== Homo sapiens SECTM1 (Secreted and transmembrane protein 1) ==

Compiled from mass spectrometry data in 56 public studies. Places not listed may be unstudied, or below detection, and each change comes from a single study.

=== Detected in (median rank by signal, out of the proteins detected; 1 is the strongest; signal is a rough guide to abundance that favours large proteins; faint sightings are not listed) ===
urine: rank 44 of 900 (13 studies, middle half 31 to 75)
amniotic fluid: rank 510 of 1800 (1 study)
cerebrospinal fluid: rank 460 of 1300 (3 studies, 240 to 890)
BT-549 cells: rank 2300 of 5200 (2 studies, 1900 to 2700)
blood outgrowth endothelial cells: rank 3300 of 8300 (1 study)
CaOV3 cells: rank 2800 of 5000 (1 study)
cardiac fibroblasts: rank 2600 of 3900 (1 study)
organotypic epidermis: rank 4700 of 6700 (1 study)
liver endothelial cells: rank 5300 of 8400 (1 study)
MDA-MB-231 cells: rank 5600 of 9400 (1 study)

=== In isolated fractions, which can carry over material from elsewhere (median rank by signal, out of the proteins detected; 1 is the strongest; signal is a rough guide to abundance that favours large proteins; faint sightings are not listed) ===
urine, extracellular vesicles: rank 83 of 1700 (5 studies, 69 to 500)
urine, light chain extract: rank 30 of 160 (1 study)
wastewater, soluble fraction (Homo sapiens with Sus scrofa with Gallus gallus with Bos taurus with Rattus norvegicus with Mus musculus): rank 88 of 620 (1 study)
MIA PaCa-2 cells, culture medium: rank 200 of 1100 (1 study)
PANC-1 cells, culture medium: rank 240 of 1200 (1 study)
SW480 cells, culture medium: rank 540 of 5100 (1 study)
blood plasma, depleted of abundant proteins: rank 420 of 2600 (2 studies, 260 to 580)
amniotic fluid, depleted of abundant proteins (Homo sapiens with Human cytomegalovirus): rank 270 of 960 (1 study)
colorectal cancer organoids, culture medium: rank 810 of 3700 (1 study)

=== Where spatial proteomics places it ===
nucleus (UniProt gives cell membrane and secreted): NCI-H2009 cells

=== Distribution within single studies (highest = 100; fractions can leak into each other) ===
BT-549 cells 100, HCC1954 cells 41, HCC1569 cells 32, HCC70 cells 31, down to MCF7 cells 15
SUM149PT cells 100, BT-20 cells 43, MDA-MB-157 cells 40, HCC1143 cells 40, down to CAL-51 cells 22
HCC2157 cells 100, BT-549 cells 71, MDA-MB-453 cells 33, HCC1937 cells 32, down to MDA-MB-231 cells 22
SK-MEL-3 cells 100, RPMI-7951 cells 24, SK-MEL-1 cells 19, A375 cells 12
NCI-H1437 cells culture medium 100, NCI-H1975 cells culture medium 4, NCI-H23 cells culture medium 2
fractions of MDA-MB-231 cells: small extracellular vesicles 100, blebbisomes 56, motile vesicles 11

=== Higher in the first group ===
about 31-33 weeks vs about 20 weeks of gestation — albumin-depleted amniotic fluid from pregnant women — 2.6-fold (n=7)
about 31-33 weeks vs about 26 weeks of gestation — albumin-depleted amniotic fluid from pregnant women — 1.7-fold (n=7)
IFN-gamma vs untreated — concentrated conditioned medium of human bone marrow-derived multipotent stromal cells cultured in serum-free medium — 33-fold (n=4)
CHIR99021 plus IFN-gamma vs untreated — concentrated conditioned medium of human bone marrow-derived multipotent stromal cells cultured in serum-free medium — 28-fold (n=4)
interferon gamma vs untreated — cultured human brain endothelial cells — quantified only in Brain IFNγ (n=3)
BT-549 triple-negative breast cancer cells vs non-tumorigenic MCF-10A cells — human BT-549 breast cancer cells vs human MCF-10A breast epithelial cells — 9.2-fold (n=9)
Sendai virus (6 h) vs uninfected — human fibroblast cells — 1.9-fold (n=2)
Sendai virus (8 h) vs uninfected — human fibroblast cells — 2.9-fold (n=2)
interferon gamma vs untreated — cultured human kidney endothelial cells — quantified only in Kidney IFNγ (n=3)
10 nM R1881 vs ethanol vehicle — human LNCaP cells grown in charcoal-stripped serum medium — 3.8-fold (n=3)
interferon gamma vs untreated — cultured human lung endothelial cells — quantified only in Lung IFNγ (n=3)
MMP15 siRNA vs control siRNA — conditioned medium of human MIA PaCa-2 cells — 1.6-fold (n=3)
RMC-7977 (168 h) vs DMSO — human PANC-1 pancreatic cancer cells — 3.4-fold (n=3)
PC3 prostate cancer cells vs benign RWPE-1 cells, both in MEM — human PC3 prostate cancer cells vs human RWPE-1 benign prostate epithelial cells — 1.7-fold (n=3)

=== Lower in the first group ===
luminespib vs DMSO — CT5-3hTERT cancer-associated fibroblast spheroids — 2.3-fold (n=3)
V8 protease (24 h) vs vehicle control — culture medium of human HaCaT keratinocytes — quantified only in vehicle control (n=5)
iPSC 201B7 vs parental dermal fibroblasts — human induced pluripotent stem cells 201B7 vs human dermal fibroblasts HDF1388 in culture — quantified only in Fibroblasts (n=3)
palbociclib (7 days) vs DMSO — serum-free culture medium of human MDA-MB-231 breast cancer cells — 1.4-fold (n=3)
MDA-MB-231 triple-negative breast cancer cells vs non-tumorigenic MCF-10A cells — human MDA-MB-231 breast cancer cells vs human MCF-10A breast epithelial cells — 1.8-fold (n=9)
WEHI-092 (10 µM, 24 h) vs DMSO — human MDA-MB-231 breast cancer cells — 3.2-fold (n=5)
WEHI-092 (24 h) vs DMSO — human MDA-MB-231 breast cancer cells — 3.2-fold (n=5)
TGFb1 (20 ng/ml, 5 h) vs untreated, both with control siRNA — conditioned medium of immortalized Duchenne muscular dystrophy human myotubes — 4-fold (n=3)
TGFb1 (20 ng/ml, 5 h) vs untreated, both with SETDB1 knockdown — conditioned medium of immortalized Duchenne muscular dystrophy human myotubes — 5.6-fold (n=3)
hypoxia (1% O2, 24 h) vs normoxia (20% O2, 24 h) — primary proximal tubular epithelial cells cultured from human kidney — 1.4-fold (n=3)
KSFM vs MEM culture medium in RWPE-1 cells — human RWPE-1 benign prostate epithelial cells — 2.2-fold (n=3)
2-bromopalmitate vs DMSO vehicle — PMA-differentiated human THP-1 macrophages stimulated with LPS and IFNγ for 3 h — 2.1-fold (n=3)
CKD stage 3 vs healthy controls — urine of adult people — 3.2-fold (n=6)
CKD stage 5 vs healthy controls — urine of adult people — 5-fold (n=6)
CKD stage 5 vs CKD stage 1 — urine of adult people — 2.2-fold (n=9)

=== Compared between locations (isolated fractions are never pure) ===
KURAMOCHI vs CAOV3 cells — Homo sapiens — quantified only in CAOV3 (n=6)
MoVes vs small EVs — extracellular vesicles from human MDA-MB-231 breast cancer cells — 8.5-fold lower (n=3)